**Mus musculus Acetylcholine receptor subunit gamma (Chrng) [P04760]**

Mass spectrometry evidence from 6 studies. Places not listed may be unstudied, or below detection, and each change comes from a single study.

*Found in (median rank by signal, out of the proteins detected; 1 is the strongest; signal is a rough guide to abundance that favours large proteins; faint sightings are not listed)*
- C2C12 myotubes; rank 1400 of 3600 (3 studies, 880 to 2000)
- muscle stem cells; rank 2000 of 6900 (1 study)
- primary myoblasts; rank 2900 of 5000 (2 studies, 1800 to 3900)

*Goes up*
- primary myoblasts isolated from mouse gastrocnemius muscle and expanded in culture; ERK inhibitor (24 h) vs DMSO: 2.3x (n=3)

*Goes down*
- C2C12 mouse myotubes; sorafenib vs DMSO: 4.6x (n=3)